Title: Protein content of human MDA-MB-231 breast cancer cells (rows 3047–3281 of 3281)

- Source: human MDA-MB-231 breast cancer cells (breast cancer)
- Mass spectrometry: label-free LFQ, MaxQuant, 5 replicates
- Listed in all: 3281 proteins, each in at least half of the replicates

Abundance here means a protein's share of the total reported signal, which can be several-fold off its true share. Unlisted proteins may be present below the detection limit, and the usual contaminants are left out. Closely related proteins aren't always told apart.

rank	gene_name	abundance (ppm)	seen_in
3047	AARS2	14	5/5
3048	PDK1	14	4/5
3049	ATP6V0A1	14	4/5
3050	GNG10	14	3/5
3051	WIPF2	14	4/5
3052	CERT1	14	3/5
3053	MRPS15	14	3/5
3054	ACAD8	14	3/5
3055	HDDC2	14	3/5
3056	CUL4A	14	5/5
3057	WRAP53	14	3/5
3058	ATAD2	14	3/5
3059	DCXR	14	5/5
3060	RETSAT	14	5/5
3061	TSFM	14	5/5
3062	COMMD4	14	5/5
3063	ACOT8	13	3/5
3064	FMNL2	13	4/5
3065	PIK3R4	13	4/5
3066	GOLPH3	13	5/5
3067	DHX36	13	5/5
3068	TOM1	13	5/5
3069	EML3	13	3/5
3070	RPP30	13	4/5
3071	BCL2L13	13	5/5
3072	FRYL	13	5/5
3073	ELP3	13	3/5
3074	CNOT7	13	3/5
3075	NOL6	13	5/5
3076	KANK2	13	5/5
3077	GIT2	13	5/5
3078	MRPL44	13	5/5
3079	TOR4A	13	5/5
3080	VPS26C	13	5/5
3081	GOLGA3	13	4/5
3082	PTER	13	5/5
3083	WDR89	13	3/5
3084	STAT6	13	5/5
3085	TMX2	13	5/5
3086	TRAPPC11	13	5/5
3087	TOM1L2	13	5/5
3088	CDK5	13	5/5
3089	LMBRD2	13	3/5
3090	LARS2	13	5/5
3091	VPS50	13	5/5
3092	CCDC9	13	3/5
3093	CDK7	12	5/5
3094	KIF13B	12	5/5
3095	IWS1	12	5/5
3096	RBBP9	12	4/5
3097	RPP40	12	3/5
3098	DNAJC2	12	4/5
3099	MTOR	12	5/5
3100	ERGIC1	12	4/5
3101	HSF1	12	5/5
3102	RBBP5	12	3/5
3103	MRPS18A	12	3/5
3104	PTDSS2	12	3/5
3105	MPHOSPH10	12	5/5
3106	TNFAIP2	12	5/5
3107	GNAI1	12	4/5
3108	F11R	12	5/5
3109	SAMD9	12	5/5
3110	VPS35L	12	5/5
3111	TRIM16	12	5/5
3112	SDSL	12	5/5
3113	PBRM1	12	5/5
3114	AIDA	12	3/5
3115	GINS4	12	4/5
3116	POLR2D	12	5/5
3117	EPG5	12	3/5
3118	YIF1B	12	3/5
3119	GPATCH8	12	3/5
3120	SNTB2	11	3/5
3121	RIOX2	11	5/5
3122	PSME4	11	5/5
3123	YARS2	11	5/5
3124	UBE4A	11	3/5
3125	RRM2B	11	5/5
3126	GPD1L	11	3/5
3127	MZT2B	11	5/5
3128	NAA35	11	3/5
3129	ANAPC1	11	5/5
3130	UBE4B	11	5/5
3131	MICOS13	11	5/5
3132	ACSL1	11	5/5
3133	GGA1	11	5/5
3134	HYI	11	3/5
3135	ENAH	11	5/5
3136	DDX20	11	5/5
3137	PDLIM4	11	4/5
3138	BRAT1	11	5/5
3139	PIR	11	4/5
3140	OAS3	11	4/5
3141	ARMC1	11	5/5
3142	GINS3	11	4/5
3143	PIK3R2	11	5/5
3144	ACOT1/ACOT2	11	5/5
3145	FHIP2A	11	3/5
3146	STK26	11	5/5
3147	NIPSNAP1	11	3/5
3148	BAG5	11	4/5
3149	ATP2C1	11	3/5
3150	KCNN4	11	4/5
3151	C5orf22	11	3/5
3152	POLA2	10	3/5
3153	NMNAT1	10	5/5
3154	FNBP1L	10	4/5
3155	PRIM2	10	4/5
3156	NT5C	10	5/5
3157	HSBP1	10	4/5
3158	ATP6AP1	10	3/5
3159	BIRC6	10	5/5
3160	ARRB1	10	3/5
3161	NTPCR	10	5/5
3162	ATG7	10	5/5
3163	GTPBP1	9.9	3/5
3164	POLA1	9.9	3/5
3165	FYTTD1	9.8	3/5
3166	UTP20	9.7	4/5
3167	INPP1	9.7	4/5
3168	DIAPH2	9.6	5/5
3169	GHDC	9.6	3/5
3170	FAM114A2	9.6	5/5
3171	OSBPL9	9.6	3/5
3172	TSNAX	9.5	5/5
3173	SCFD2	9.5	5/5
3174	VPS18	9.4	5/5
3175	AP1G2	9.4	3/5
3176	GTF2E1	9.3	3/5
3177	STX16	9.3	4/5
3178	DHRS7	9.3	5/5
3179	RBM27	9.1	5/5
3180	PIGU	8.9	5/5
3181	DHX8	8.8	5/5
3182	TRIM32	8.8	3/5
3183	NAPRT	8.8	4/5
3184	UTP14A	8.8	5/5
3185	ETFDH	8.8	4/5
3186	EPM2AIP1	8.8	3/5
3187	TRADD	8.7	3/5
3188	DCBLD2	8.7	3/5
3189	MON2	8.7	4/5
3190	OXCT1	8.6	4/5
3191	SYNE2	8.6	5/5
3192	PRMT3	8.6	3/5
3193	SMARCD2	8.3	3/5
3194	GTF3C4	8.2	3/5
3195	LRSAM1	8.2	3/5
3196	UTP18	8.2	5/5
3197	ME1	8.1	5/5
3198	IRF2BPL	8.1	4/5
3199	DPH2	8.1	5/5
3200	HAX1	8.1	4/5
3201	PPP1R10	8	3/5
3202	FMR1	7.9	4/5
3203	ELP4	7.9	4/5
3204	VIRMA	7.9	5/5
3205	SLC35F2	7.8	4/5
3206	NGDN	7.7	5/5
3207	TLN2	7.7	3/5
3208	ETHE1	7.5	5/5
3209	C8orf82	7.5	3/5
3210	BTAF1	7.5	3/5
3211	SAR1B	7.4	5/5
3212	DDX52	7.3	3/5
3213	ME3	7.2	4/5
3214	NCAPG2	7.2	4/5
3215	SEC24A	7.1	5/5
3216	HECTD3	6.9	4/5
3217	KCMF1	6.8	5/5
3218	ORC4	6.8	4/5
3219	NBAS	6.7	4/5
3220	SEC14L2	6.7	3/5
3221	HOOK3	6.7	3/5
3222	HTT	6.6	5/5
3223	SNCG	6.5	3/5
3224	FDX1	6.5	4/5
3225	SLC25A20	6.3	3/5
3226	WDR75	6.2	5/5
3227	TMEM126A	6.2	4/5
3228	SELENOO	6.2	5/5
3229	NFKBIE	6.1	4/5
3230	WASH6P	6.1	3/5
3231	PTPMT1	6	5/5
3232	ERGIC2	5.9	5/5
3233	PI4KA	5.8	5/5
3234	ASCC3	5.6	5/5
3235	XPO6	5.5	3/5
3236	INTS14	5.5	3/5
3237	AFG2A	5.4	5/5
3238	FTO	5.4	5/5
3239	PAK4	5.3	4/5
3240	COPS7B	5.2	5/5
3241	PRKAG1	5.2	5/5
3242	RARS2	5.2	4/5
3243	BBX	5.2	3/5
3244	NBEAL2	5.2	3/5
3245	PI4K2A	5.1	3/5
3246	COG3	5	3/5
3247	MAEA	4.8	3/5
3248	HEATR6	4.7	5/5
3249	CRYBG1	4.3	5/5
3250	KMT2A	4.2	5/5
3251	RABGAP1L	4	3/5
3252	SDHAF2	4	4/5
3253	ASCC2	3.9	4/5
3254	AKAP13	3.9	3/5
3255	ACSF3	3.8	5/5
3256	VPS37A	3.7	3/5
3257	GEMIN4	3.7	5/5
3258	MT-ND1	3.6	3/5
3259	SLC27A1	3.4	3/5
3260	TTI1	3.3	5/5
3261	GM2A	3.2	4/5
3262	VPS13C	3.1	3/5
3263	SMG1	3	4/5
3264	PPP1R21	3	3/5
3265	SRR	2.9	3/5
3266	DNAJC3	2.8	3/5
3267	COG7	2.6	4/5
3268	ZWILCH	2.5	3/5
3269	VPS33A	2.4	5/5
3270	SPAG5	2.2	4/5
3271	KCTD5/KCTD2	2.2	3/5
3272	GNAQ	2.1	5/5
3273	AKAP11	2	4/5
3274	MDN1	1.9	3/5
3275	HARS2	1.9	5/5
3276	UBR5	1.7	4/5
3277	RELCH	1.7	4/5
3278	PARP14	1.5	3/5
3279	ZMYM3	1.3	5/5
3280	RMDN3	0.85	3/5
3281	KIFAP3	0.75	3/5